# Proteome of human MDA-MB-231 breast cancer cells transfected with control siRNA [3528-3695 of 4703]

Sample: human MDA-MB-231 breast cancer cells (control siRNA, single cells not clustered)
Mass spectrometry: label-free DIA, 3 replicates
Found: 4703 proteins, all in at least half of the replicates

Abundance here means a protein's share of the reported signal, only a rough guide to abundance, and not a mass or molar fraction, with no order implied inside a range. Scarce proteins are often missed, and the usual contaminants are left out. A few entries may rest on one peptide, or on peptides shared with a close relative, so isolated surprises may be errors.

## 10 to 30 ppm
ACADSB – Short/branched chain specific acyl-CoA dehydrogenase, mitochondrial
ACSF2 – Medium-chain acyl-CoA ligase ACSF2, mitochondrial
ACSF3 – Malonate--CoA ligase ACSF3, mitochondrial
ADGRF5 – Adhesion G protein-coupled receptor F5
AGPAT3 – 1-acyl-sn-glycerol-3-phosphate acyltransferase gamma
AKAP8 – A-kinase anchor protein 8
ANAPC1 – Anaphase-promoting complex subunit 1
APPL1 – DCC-interacting protein 13-alpha
ARAP1 – Arf-GAP with Rho-GAP domain, ANK repeat and PH domain-containing protein 1
ARFGEF1 – Brefeldin A-inhibited guanine nucleotide-exchange protein 1
ARFGEF2 – Brefeldin A-inhibited guanine nucleotide-exchange protein 2
ARL6IP4 – ADP-ribosylation factor-like protein 6-interacting protein 4
ATPAF2 – ATP synthase mitochondrial F1 complex assembly factor 2
ATRN – Attractin
ATXN10 – Ataxin-10
BAG5 – BAG family molecular chaperone regulator 5
BAIAP2L1 – BAR/IMD domain-containing adapter protein 2-like 1
BET1 – BET1 homolog
BIN1 – Myc box-dependent-interacting protein 1
C11orf54 – Ester hydrolase C11orf54
CCDC137 – Coiled-coil domain-containing protein 137
CCDC9 – Coiled-coil domain-containing protein 9
CHAF1B – Chromatin assembly factor 1 subunit B
CIP2A – Protein CIP2A
CKAP2 – Cytoskeleton-associated protein 2
CKB – Creatine kinase B-type
CLN3 – Battenin
CNOT10 – CCR4-NOT transcription complex subunit 10
CSGALNACT2 – Chondroitin sulfate N-acetylgalactosaminyltransferase 2
CYP20A1 – Cytochrome P450 20A1
DCAF8 – DDB1- and CUL4-associated factor 8
DCTD – Deoxycytidylate deaminase
DTD1 – D-aminoacyl-tRNA deacylase 1
DUSP3 – Dual specificity protein phosphatase 3
EARS2 – Nondiscriminating glutamyl-tRNA synthetase EARS2, mitochondrial
EFL1 – Elongation factor-like GTPase 1
EPM2AIP1 – EPM2A-interacting protein 1
ERC1 – ELKS/Rab6-interacting/CAST family member 1
ERCC6L – DNA excision repair protein ERCC-6-like
ESD – S-formylglutathione hydrolase
EXOC2 – Exocyst complex component 2
FADS2 – Acyl-CoA 6-desaturase
FAH – Fumarylacetoacetase
FDFT1 – Squalene synthase
FKBP15 – FK506-binding protein 15
FMR1 – Fragile X messenger ribonucleoprotein 1
FNTA – Protein farnesyltransferase/geranylgeranyltransferase type-1 subunit alpha
GALNT6 – Polypeptide N-acetylgalactosaminyltransferase 6
GGCT – Gamma-glutamylcyclotransferase
GUK1 – Guanylate kinase
HACD2 – Very-long-chain (3R)-3-hydroxyacyl-CoA dehydratase 2
HIGD2A – HIG1 domain family member 2A, mitochondrial
HSD17B7 – 3-keto-steroid reductase/17-beta-hydroxysteroid dehydrogenase 7
IBA57 – Iron-sulfur cluster assembly factor IBA57, mitochondrial
IER3IP1 – Immediate early response 3-interacting protein 1
IL6 – Interleukin-6
INPP5K – Inositol polyphosphate 5-phosphatase K
IPO8 – Importin-8
JMJD6 – Bifunctional arginine demethylase and lysyl-hydroxylase JMJD6
JUND – Transcription factor JunD
KANK2 – KN motif and ankyrin repeat domain-containing protein 2
KDELR3 – ER lumen protein-retaining receptor 3
KIF20A – Kinesin-like protein KIF20A
KIF23 – Kinesin-like protein KIF23
KMT2A – Histone-lysine N-methyltransferase 2A
KSR1 – Kinase suppressor of Ras 1
LANCL2 – LanC-like protein 2
LMBR1 – Limb region 1 protein homolog
LPP – Lipoma-preferred partner
LSM14A – Protein LSM14 homolog A
LYPLAL1 – Lysophospholipase-like protein 1
LYRM4 – LYR motif-containing protein 4
MACROH2A2 – Core histone macro-H2A.2
MAD1L1 – Mitotic spindle assembly checkpoint protein MAD1
MAD2L1 – Mitotic spindle assembly checkpoint protein MAD2A
MAFG – Transcription factor MafG
MED16 – Mediator of RNA polymerase II transcription subunit 16
MOCS2 – Molybdopterin synthase catalytic subunit
MPHOSPH6 – M-phase phosphoprotein 6
MRM3 – rRNA methyltransferase 3, mitochondrial
MRPS30 – Large ribosomal subunit protein mL65
NACC1 – Nucleus accumbens-associated protein 1
NBAS – NBAS subunit of NRZ tethering complex
NBR1 – Next to BRCA1 gene 1 protein
NDUFB1 – NADH dehydrogenase [ubiquinone] 1 beta subcomplex subunit 1
NEDD4 – E3 ubiquitin-protein ligase NEDD4
NFXL1 – NF-X1-type zinc finger protein NFXL1
NOTCH2 – Neurogenic locus notch homolog protein 2
OARD1 – ADP-ribose glycohydrolase OARD1
OTUD6B – Deubiquitinase OTUD6B
PABPC3 – Polyadenylate-binding protein 3
PDCD2 – Programmed cell death protein 2
PEF1 – Peflin
PI4K2B – Phosphatidylinositol 4-kinase type 2-beta
PIH1D1 – PIH1 domain-containing protein 1
PIK3C3 – Phosphatidylinositol 3-kinase catalytic subunit type 3
PIP4K2C – Phosphatidylinositol 5-phosphate 4-kinase type-2 gamma
PKP3 – Plakophilin-3
PMM2 – Phosphomannomutase 2
PPT1 – Palmitoyl-protein thioesterase 1
QDPR – Dihydropteridine reductase
RABL3 – Rab-like protein 3
RBBP6 – E3 ubiquitin-protein ligase RBBP6
RBM26 – RNA-binding protein 26
RCN3 – Reticulocalbin-3
REEP6 – Receptor expression-enhancing protein 6
RETREG2 – Reticulophagy regulator 2
RINT1 – RAD50-interacting protein 1
RMI1 – RecQ-mediated genome instability protein 1
RRAGA – Ras-related GTP-binding protein A
RTF2 – Replication termination factor 2
RXRB – Retinoic acid receptor RXR-beta
SAAL1 – Protein SAAL1
SAE1 – SUMO-activating enzyme subunit 1
SCD5 – Stearoyl-CoA desaturase 5
SEC22A – Vesicle-trafficking protein SEC22a
SETD3 – Actin-histidine N-methyltransferase
SFT2D2 – Vesicle transport protein SFT2B
SH3PXD2A – SH3 and PX domain-containing protein 2A
SHC1 – SHC-transforming protein 1
SHOC2 – Leucine-rich repeat protein SHOC-2
SLC12A9 – Solute carrier family 12 member 9
SLC25A20 – Mitochondrial carnitine/acylcarnitine carrier protein
SLC30A5 – Proton-coupled zinc antiporter SLC30A5
SLC35B4 – Nucleotide sugar transporter SLC35B4
SLC41A3 – Solute carrier family 41 member 3
SLU7 – Pre-mRNA-splicing factor SLU7
SNF8 – Vacuolar-sorting protein SNF8
SPECC1L – Cytospin-A
SSU72 – RNA polymerase II subunit A C-terminal domain phosphatase SSU72
STX4 – Syntaxin-4
SUGP1 – SURP and G-patch domain-containing protein 1
SUPT4H1 – Transcription elongation factor SPT4
TAMM41 – Phosphatidate cytidylyltransferase, mitochondrial
TEX10 – Testis-expressed protein 10
TFB2M – Dimethyladenosine transferase 2, mitochondrial
TFCP2 – Alpha-globin transcription factor CP2
TFIP11 – Tuftelin-interacting protein 11
TIMM17B – Mitochondrial import inner membrane translocase subunit Tim17-B
TLE3 – Transducin-like enhancer protein 3
TMEM106B – Transmembrane protein 106B
TMEM209 – Transmembrane protein 209
TMUB2 – Transmembrane and ubiquitin-like domain-containing protein 2
TNS3 – Tensin-3
TOM1 – Target of Myb1 membrane trafficking protein
TOX4 – TOX high mobility group box family member 4
TPP1 – Tripeptidyl-peptidase 1
TRIM16 – Tripartite motif-containing protein 16
TRIM27 – Zinc finger protein RFP
TRIM56 – E3 ubiquitin-protein ligase TRIM56
TTYH3 – Protein tweety homolog 3
TUBB1 – Tubulin beta-1 chain
TYMP – Thymidine phosphorylase
UBAC2 – Ubiquitin-associated domain-containing protein 2
UBE2H – Ubiquitin-conjugating enzyme E2 H
UEVLD – Ubiquitin-conjugating enzyme E2 variant 3
USP9X – Ubiquitin carboxyl-terminal hydrolase 9X
UTP11 – Probable U3 small nucleolar RNA-associated protein 11
VEZF1 – Vascular endothelial zinc finger 1
VMA22 – Vacuolar ATPase assembly protein VMA22
WASHC2A – WASH complex subunit 2A
WDR45B – WD repeat domain phosphoinositide-interacting protein 3
XPO7 – Exportin-7
XRN1 – 5'-3' exoribonuclease 1
YIPF6 – Protein YIPF6
ZGPAT – Zinc finger CCCH-type with G patch domain-containing protein
ZNF687 – Zinc finger protein 687
ZWILCH – Protein zwilch homolog